## Flavobacterium johnsoniae rplB Large ribosomal subunit protein uL2

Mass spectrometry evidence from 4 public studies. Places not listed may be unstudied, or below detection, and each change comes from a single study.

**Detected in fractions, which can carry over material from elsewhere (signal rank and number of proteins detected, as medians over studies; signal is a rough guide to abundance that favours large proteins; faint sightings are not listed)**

cultured cells, 50S ribosomal subunits	#5 of 80 (1 study)
cultured cells, 70S ribosomes	#15 of 81 (1 study)
cultured cells, outer membrane	#100 of 1800 (1 study)
cultured cells, membranes	#140 of 1700 (2 studies, 70 to 220)
cultured cells, culture medium	#130 of 1200 (1 study)
cultured cells, soluble fraction	#190 of 2400 (1 study)